Title: Isoleucyl-Tyrosine

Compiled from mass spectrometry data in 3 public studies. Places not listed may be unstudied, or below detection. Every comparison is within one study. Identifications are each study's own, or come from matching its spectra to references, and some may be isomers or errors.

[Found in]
* jejunum lumen (Homo sapiens) [1 study]
* intestinal lumen (Homo sapiens) [1 study]
* stool (Homo sapiens) [1 study]
* feces (Homo sapiens) [1 study]

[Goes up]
* colorectal adenoma vs healthy controls [human feces]: 1.8-fold (n=30)